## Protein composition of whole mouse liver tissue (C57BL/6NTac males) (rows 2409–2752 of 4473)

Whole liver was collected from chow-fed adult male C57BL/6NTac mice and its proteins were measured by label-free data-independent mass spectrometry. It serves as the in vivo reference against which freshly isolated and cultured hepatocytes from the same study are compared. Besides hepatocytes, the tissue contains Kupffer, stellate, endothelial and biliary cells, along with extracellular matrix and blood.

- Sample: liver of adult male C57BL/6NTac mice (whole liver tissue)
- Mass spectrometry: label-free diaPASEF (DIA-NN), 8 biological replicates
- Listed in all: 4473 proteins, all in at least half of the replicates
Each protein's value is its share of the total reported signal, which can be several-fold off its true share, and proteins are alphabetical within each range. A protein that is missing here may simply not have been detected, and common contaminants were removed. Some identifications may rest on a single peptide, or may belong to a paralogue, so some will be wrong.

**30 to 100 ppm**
- Acad8 – Isobutyryl-CoA dehydrogenase, mitochondrial
- Acad9 – Complex I assembly factor ACAD9, mitochondrial
- Add3 – Gamma-adducin
- Adgrl2 – Adhesion G protein-coupled receptor L2
- Adrm1 – Proteasomal ubiquitin receptor ADRM1
- Afmid – Kynurenine formamidase
- Akap8l – A-kinase anchor protein 8-like
- Alkbh3 – Alpha-ketoglutarate-dependent dioxygenase alkB homolog 3
- Ankrd49 – Ankyrin repeat domain-containing protein 49
- Ap1b1/Ap2b1 – AP-1 complex subunit beta-1
- Apobr – Apolipoprotein B receptor
- App – Amyloid-beta precursor protein
- Asph – Aspartyl/asparaginyl beta-hydroxylase
- Atl3 – Atlastin-3
- Atp5mj – ATP synthase F(0) complex subunit j, mitochondrial
- Atp6v0d1 – V-type proton ATPase subunit d 1
- Atxn7l3b – Ataxin-7-like protein 3B
- Bcl7c/Bcl7b – B-cell CLL/lymphoma 7 protein family member C
- Bcl9l – B-cell CLL/lymphoma 9-like protein
- Bod1l/Bod1 – Biorientation of chromosomes in cell division protein 1-like 1
- C1s1 – Complement C1s-1 subcomponent
- Capg – Macrophage-capping protein
- Casp3 – Caspase-3
- Cav1 – Caveolin-1
- Cbarp – Voltage-dependent calcium channel beta subunit-associated regulatory protein
- Ccar1 – Cell division cycle and apoptosis regulator protein 1
- Ccdc90b – Coiled-coil domain-containing protein 90B, mitochondrial
- Cct7 – T-complex protein 1 subunit eta
- Cd9 – CD9 antigen
- Cep128 – Centrosomal protein of 128 kDa
- Cisd3 – CDGSH iron-sulfur domain-containing protein 3, mitochondrial
- Clcc1 – Chloride channel CLIC-like protein 1
- Cldn3 – Claudin-3
- Clec2d – C-type lectin domain family 2 member D
- Cmbl – Carboxymethylenebutenolidase homolog
- Cmc4 – Cx9C motif-containing protein 4
- Cmtm4 – CKLF-like MARVEL transmembrane domain-containing protein 4
- Cobl – Protein cordon-bleu
- Cope – Coatomer subunit epsilon
- Copg1 – Coatomer subunit gamma-1
- Cops2 – COP9 signalosome complex subunit 2
- Coro1b – Coronin-1B
- Cox19 – Cytochrome c oxidase assembly protein COX19
- Cp – Ceruloplasmin
- Crtc1 – CREB-regulated transcription coactivator 1
- Ctnnb1/Jup – Catenin beta-1
- Cyp2c40 – Cytochrome P450 2C40
- Cyp7b1 – Cytochrome P450 7B1
- Cyp8b1 – 7-alpha-hydroxycholest-4-en-3-one 12-alpha-hydroxylase
- Dcaf5 – DDB1- and CUL4-associated factor 5
- Ddx6 – Probable ATP-dependent RNA helicase DDX6
- Dhx15 – ATP-dependent RNA helicase DHX15
- Diaph1 – Protein diaphanous homolog 1
- Dnajb4 – DnaJ homolog subfamily B member 4
- Eif3h – Eukaryotic translation initiation factor 3 subunit H
- Eif3i – Eukaryotic translation initiation factor 3 subunit I
- Eif4a1 – Eukaryotic initiation factor 4A-I
- Epdr1 – Mammalian ependymin-related protein 1
- Erap1 – Endoplasmic reticulum aminopeptidase 1
- Fadd – FAS-associated death domain protein
- Fads6 – Fatty acid desaturase 6
- Fcho2 – F-BAR domain only protein 2
- Fetub – Fetuin-B
- Fkbp8 – Peptidyl-prolyl cis-trans isomerase FKBP8
- Flnc – Filamin-C
- Fmo1 – Flavin-containing monooxygenase 1
- Gcat – 2-amino-3-ketobutyrate coenzyme A ligase, mitochondrial
- Gfm1 – Elongation factor G, mitochondrial
- Ggt6 – Glutathione hydrolase 6
- Gpatch11 – G patch domain-containing protein 11
- Gpbp1l1 – Vasculin-like protein 1
- Gprc5c – G-protein coupled receptor family C group 5 member C
- Gpt2 – Alanine aminotransferase 2
- Gss – Glutathione synthetase
- Gstt3 – Glutathione S-transferase theta-3
- Hbs1l – HBS1-like protein
- Hdhd3 – Haloacid dehalogenase-like hydrolase domain-containing protein 3
- Hykk – Hydroxylysine kinase
- Iars1 – Isoleucine--tRNA ligase, cytoplasmic
- Ide – Insulin-degrading enzyme
- Igkv5-48 – Immunoglobulin kappa variable 5-48
- Il18bp – Interleukin-18-binding protein
- Il6st – Interleukin-6 receptor subunit beta
- Ipo4 – Importin-4
- Irf2bp2/Irf2bpl – Interferon regulatory factor 2-binding protein 2
- Irs1 – Insulin receptor substrate 1
- Itga8 – Integrin alpha-8
- Itgav – Integrin alpha-V
- Keg1 – Glycine N-acyltransferase-like protein Keg1
- Knop1 – Lysine-rich nucleolar protein 1
- Leng1 – Leukocyte receptor cluster member 1 homolog
- Lsm6 – U6 snRNA-associated Sm-like protein LSm6
- Ly6e – Lymphocyte antigen 6E
- Magix – PDZ domain-containing protein MAGIX
- Mat2a/Mat1a – S-adenosylmethionine synthase isoform type-2
- Med8 – Mediator of RNA polymerase II transcription subunit 8
- Mical3 – [F-actin]-monooxygenase MICAL3
- Mkrn1 – E3 ubiquitin-protein ligase makorin-1
- Mpdu1 – Mannose-P-dolichol utilization defect 1 protein
- Mri1 – Methylthioribose-1-phosphate isomerase
- Mrps14 – Small ribosomal subunit protein uS14m
- Mrps16 – Small ribosomal subunit protein bS16m
- Mrps18b – Small ribosomal subunit protein mS40
- Mrps23 – Small ribosomal subunit protein mS23
- Myo18a – Unconventional myosin-XVIIIa
- Myo1e – Unconventional myosin-Ie
- Ndufa9 – NADH dehydrogenase [ubiquinone] 1 alpha subcomplex subunit 9, mitochondrial
- Ndufb11 – NADH dehydrogenase [ubiquinone] 1 beta subcomplex subunit 11, mitochondrial
- Nfib – Nuclear factor 1 B-type
- Nnt – NAD(P) transhydrogenase, mitochondrial
- Notch2 – Neurogenic locus notch homolog protein 2
- Ociad2 – OCIA domain-containing protein 2
- P06330 – Ig heavy chain V region AC38 205.12
- Palm – Paralemmin-1
- Pals1 – Protein PALS1
- Papss2 – Bifunctional 3'-phosphoadenosine 5'-phosphosulfate synthase 2
- Parva – Alpha-parvin
- Pcm1 – Pericentriolar material 1 protein
- Pcna – Proliferating cell nuclear antigen
- Pdrg1 – p53 and DNA damage-regulated protein 1
- Pgghg – Protein-glucosylgalactosylhydroxylysine glucosidase
- Phc3 – Polyhomeotic-like protein 3
- Phyhd1 – Phytanoyl-CoA dioxygenase domain-containing protein 1
- Pja2 – E3 ubiquitin-protein ligase Praja-2
- Pole3 – DNA polymerase epsilon subunit 3
- Polr1h – DNA-directed RNA polymerase I subunit RPA12
- Ppig – Peptidyl-prolyl cis-trans isomerase G
- Ppp1r10 – Serine/threonine-protein phosphatase 1 regulatory subunit 10
- Preb – Guanine nucleotide-exchange factor SEC12
- Psma6 – Proteasome subunit alpha type-6
- Psmb2 – Proteasome subunit beta type-2
- Psmb7 – Proteasome subunit beta type-7
- Ptk2b – Protein-tyrosine kinase 2-beta
- Ptrh2 – Peptidyl-tRNA hydrolase 2, mitochondrial
- Pum1 – Pumilio homolog 1
- Pxmp4 – Peroxisomal membrane protein 4
- Q3U6N9 – UPF0488 protein C8orf33 homolog
- Q91WE4 – UPF0729 protein C18orf32 homolog
- Qars1 – Glutamine--tRNA ligase
- Ralbp1 – RalA-binding protein 1
- Rnaseh2c – Ribonuclease H2 subunit C
- Rnf187 – E3 ubiquitin-protein ligase RNF187
- Rpl13a – Large ribosomal subunit protein uL13
- Rpl28 – Large ribosomal subunit protein eL28
- Rpp25l – Ribonuclease P protein subunit p25-like protein
- Rsu1 – Ras suppressor protein 1
- Sap30bp – SAP30-binding protein
- Scd1 – Acyl-CoA desaturase 1
- Sco1 – Protein SCO1 homolog, mitochondrial
- Sdc2 – Syndecan-2
- Sec11a – Signal peptidase complex catalytic subunit SEC11A
- Serping1 – Plasma protease C1 inhibitor
- Sh3bp5 – SH3 domain-binding protein 5
- Slc16a1 – Monocarboxylate transporter 1
- Slc1a2 – Excitatory amino acid transporter 2
- Slc6a12 – Sodium- and chloride-dependent betaine transporter
- Sorbs3 – Vinexin
- Sp1 – Transcription factor Sp1
- Sppl2a – Signal peptide peptidase-like 2A
- Spty2d1 – Protein SPT2 homolog
- Sqor – Sulfide:quinone oxidoreductase, mitochondrial
- Srxn1 – Sulfiredoxin-1
- Stat1 – Signal transducer and activator of transcription 1
- Stat3 – Signal transducer and activator of transcription 3
- Sts – Steryl-sulfatase
- Syncrip – Heterogeneous nuclear ribonucleoprotein Q
- Tab2 – TGF-beta-activated kinase 1 and MAP3K7-binding protein 2
- Tbcb – Tubulin-folding cofactor B
- Tcerg1 – Transcription elongation regulator 1
- Tma7 – Translation machinery-associated protein 7
- Trak1 – Trafficking kinesin-binding protein 1
- Ttc4 – Tetratricopeptide repeat protein 4
- Ubl7 – Ubiquitin-like protein 7
- Ubr7 – Putative E3 ubiquitin-protein ligase UBR7
- Uqcr10 – Cytochrome b-c1 complex subunit 9
- Vamp2 – Vesicle-associated membrane protein 2
- Vps26b – Vacuolar protein sorting-associated protein 26B
- Vps28 – Vacuolar protein sorting-associated protein 28 homolog
- Vps35 – Vacuolar protein sorting-associated protein 35
- Wbp2 – WW domain-binding protein 2
- Wipf1 – WAS/WASL-interacting protein family member 1
- Xlr3a/Xlr3b – X-linked lymphocyte-regulated protein 3A
- Ylpm1 – YLP motif-containing protein 1
- Zfyve16 – Zinc finger FYVE domain-containing protein 16
- Znf330 – Zinc finger protein 330
- Znf638 – Zinc finger protein 638
- Zng1 – Zinc-regulated GTPase metalloprotein activator 1

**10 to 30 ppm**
- Abca6 – ATP-binding cassette sub-family A member 6
- Acbd6 – Acyl-CoA-binding domain-containing protein 6
- Acmsd – 2-amino-3-carboxymuconate-6-semialdehyde decarboxylase
- Acp6 – Lysophosphatidic acid phosphatase type 6
- Adgrf5 – Adhesion G protein-coupled receptor F5
- Ahsa1 – Activator of 90 kDa heat shock protein ATPase homolog 1
- Ajuba – LIM domain-containing protein ajuba
- Anxa1 – Annexin A1
- Apex1 – DNA repair nuclease/redox regulator APEX1
- Arcn1 – Coatomer subunit delta
- Arhgef12 – Rho guanine nucleotide exchange factor 12
- Arid1a – AT-rich interactive domain-containing protein 1A
- Arpc4 – Actin-related protein 2/3 complex subunit 4
- Atf1 – Cyclic AMP-dependent transcription factor ATF-1
- Atg7 – Ubiquitin-like modifier-activating enzyme ATG7
- Atxn10 – Ataxin-10
- Auh – Methylglutaconyl-CoA hydratase, mitochondrial
- Bag2 – BAG family molecular chaperone regulator 2
- Bckdhb – 2-oxoisovalerate dehydrogenase subunit beta, mitochondrial
- Bcl7b – B-cell CLL/lymphoma 7 protein family member B
- Bicd2 – Protein bicaudal D homolog 2
- Brd7 – Bromodomain-containing protein 7
- Bud13 – BUD13 homolog
- Camk1 – Calcium/calmodulin-dependent protein kinase type 1
- Ccdc117 – Coiled-coil domain-containing protein 117
- Ccdc137 – Coiled-coil domain-containing protein 137
- Cdhr5 – Cadherin-related family member 5
- Cdk11b – Cyclin-dependent kinase 11B
- Cfap418 – Cilia- and flagella-associated protein 418
- Chchd6 – MICOS complex subunit Mic25
- Clca3a1 – Calcium-activated chloride channel regulator 3A-1
- Colec11 – Collectin-11
- Copb1 – Coatomer subunit beta
- Coq3 – Ubiquinone biosynthesis O-methyltransferase, mitochondrial
- Cotl1 – Coactosin-like protein
- Cox6c – Cytochrome c oxidase subunit 6C
- Cpd – Carboxypeptidase D
- Creb3l3 – Cyclic AMP-responsive element-binding protein 3-like protein 3
- Crlf3 – Cytokine receptor-like factor 3
- Csrp2 – Cysteine and glycine-rich protein 2
- Ctdsp1 – Carboxy-terminal domain RNA polymerase II polypeptide A small phosphatase 1
- Cttnbp2nl – CTTNBP2 N-terminal-like protein
- Custos – Protein CUSTOS
- Cyp4f14 – Leukotriene-B4 omega-hydroxylase 3
- Dcps – m7GpppX diphosphatase
- Dhrs11 – Dehydrogenase/reductase SDR family member 11
- Dlg3 – Disks large homolog 3
- Dnajc17 – DnaJ homolog subfamily C member 17
- Dnlz – DNL-type zinc finger protein
- Dpep1 – Dipeptidase 1
- Dtd1 – D-aminoacyl-tRNA deacylase 1
- Eppk1 – Epiplakin
- Eprs1 – Bifunctional glutamate/proline--tRNA ligase
- F12 – Coagulation factor XII
- Faf2 – FAS-associated factor 2
- Fahd2a – Oxaloacetate tautomerase Fahd2a, mitochondrial
- Fam241b – Protein FAM241B
- Fech – Ferrochelatase, mitochondrial
- Ftsj3 – pre-rRNA 2'-O-ribose RNA methyltransferase FTSJ3
- Fut11 – GDP-fucose protein O-fucosyltransferase 4
- Fyb1 – FYN-binding protein 1
- Golph3 – Golgi phosphoprotein 3
- Gpatch1 – G patch domain-containing protein 1
- Gpatch8 – G patch domain-containing protein 8
- Gpbp1 – Vasculin
- Hars1 – Histidine--tRNA ligase, cytoplasmic
- Haus7 – HAUS augmin-like complex subunit 7
- Hfe – Hereditary hemochromatosis protein homolog
- Hmg20a – High mobility group protein 20A
- Hnrnpl – Heterogeneous nuclear ribonucleoprotein L
- Hnrnpul1 – Heterogeneous nuclear ribonucleoprotein U-like protein 1
- Hspg2 – Basement membrane-specific heparan sulfate proteoglycan core protein
- Hsph1 – Heat shock protein 105 kDa
- Iftap – Intraflagellar transport-associated protein
- Igkv12-41 – Immunoglobulin kappa chain variable 12-41
- Il1rap – Interleukin-1 receptor accessory protein
- Irf3 – Interferon regulatory factor 3
- Isoc1 – Isochorismatase domain-containing protein 1
- Itgb5 – Integrin beta-5
- Itprid2 – Protein ITPRID2
- Klf12 – Krueppel-like factor 12
- Lats1 – Serine/threonine-protein kinase LATS1
- Lhpp – Phospholysine phosphohistidine inorganic pyrophosphate phosphatase
- Lta4h – Leukotriene A-4 hydrolase
- Maged1 – Melanoma-associated antigen D1
- Mbd3 – Methyl-CpG-binding domain protein 3
- Med29 – Mediator of RNA polymerase II transcription subunit 29
- Mertk – Tyrosine-protein kinase Mer
- Mlx – Max-like protein X
- Mrfap1 – MORF4 family-associated protein 1
- Mrpl11 – Large ribosomal subunit protein uL11m
- Msr1 – Macrophage scavenger receptor types I and II
- mt-Nd3 – NADH-ubiquinone oxidoreductase chain 3
- Mta2 – Metastasis-associated protein MTA2
- Mtch2 – Mitochondrial carrier homolog 2
- Mtx1 – Metaxin-1
- Nadk2 – NAD kinase 2, mitochondrial
- Ncor2 – Nuclear receptor corepressor 2
- Ndrg3 – Protein NDRG3
- Ndufaf3 – NADH dehydrogenase [ubiquinone] 1 alpha subcomplex assembly factor 3
- Ndufb9 – NADH dehydrogenase [ubiquinone] 1 beta subcomplex subunit 9
- Ndufs2 – NADH dehydrogenase [ubiquinone] iron-sulfur protein 2, mitochondrial
- Nelfa – Negative elongation factor A
- Nfkbib – NF-kappa-B inhibitor beta
- Nhsl1 – NHS-like protein 1
- Nol3 – Nucleolar protein 3
- Nol7 – U3 small nucleolar RNA-associated protein NOL7
- Nploc4 – Nuclear protein localization protein 4 homolog
- Numb – Protein numb homolog
- Nup42 – Nucleoporin NUP42
- P01631 – Ig kappa chain V-II region 26-10
- Pabir1 – P2R1A-PPP2R2A-interacting phosphatase regulator 1
- Pcp4l1 – Purkinje cell protein 4-like protein 1
- Pecam1 – Platelet endothelial cell adhesion molecule
- Phldb2 – Pleckstrin homology-like domain family B member 2
- Ppp1r18 – Phostensin
- Prep – Prolyl endopeptidase
- Prxl2a – Peroxiredoxin-like 2A
- Psma3 – Proteasome subunit alpha type-3
- Ptgr3 – Prostaglandin reductase-3
- Q922M7 – Ashwin
- Rab2a – Ras-related protein Rab-2A
- Rbm27 – RNA-binding protein 27
- Rchy1 – RING finger and CHY zinc finger domain-containing protein 1
- Rpl10 – Large ribosomal subunit protein uL16
- Rtcb – RNA-splicing ligase RtcB homolog
- Samhd1 – Deoxynucleoside triphosphate triphosphohydrolase SAMHD1
- Scaf4 – SR-related and CTD-associated factor 4
- Sec22b – Vesicle-trafficking protein SEC22b
- Sel1l – Protein sel-1 homolog 1
- Sgf29 – SAGA-associated factor 29
- Sh3glb1 – Endophilin-B1
- Sh3kbp1 – SH3 domain-containing kinase-binding protein 1
- Shank3 – SH3 and multiple ankyrin repeat domains protein 3
- Slc25a20 – Mitochondrial carnitine/acylcarnitine carrier protein
- Slc6a13 – Sodium- and chloride-dependent GABA transporter 2
- Snrpd2 – Small nuclear ribonucleoprotein Sm D2
- Sp3 – Transcription factor Sp3
- Ssr3 – Translocon-associated protein subunit gamma
- Stab1 – Stabilin-1
- Stx17 – Syntaxin-17
- Sugp1 – SURP and G-patch domain-containing protein 1
- Synrg – Synergin gamma
- Tepsin – AP-4 complex accessory subunit Tepsin
- Tfip11 – Tuftelin-interacting protein 11
- Thumpd1 – THUMP domain-containing protein 1
- Tns2 – Tensin-2
- Trmt5 – tRNA (guanine(37)-N(1))-methyltransferase
- Tsc22d4 – TSC22 domain family protein 4
- Utp20 – Small subunit processome component 20 homolog
- Vps25 – Vacuolar protein-sorting-associated protein 25
- Vps72 – Vacuolar protein sorting-associated protein 72 homolog
- Zc3hav1 – Zinc finger CCCH-type antiviral protein 1
- Zfand3 – AN1-type zinc finger protein 3
- Zgpat – Zinc finger CCCH-type with G patch domain-containing protein
- Znf281 – Zinc finger protein 281
- Znf524 – Zinc finger protein 524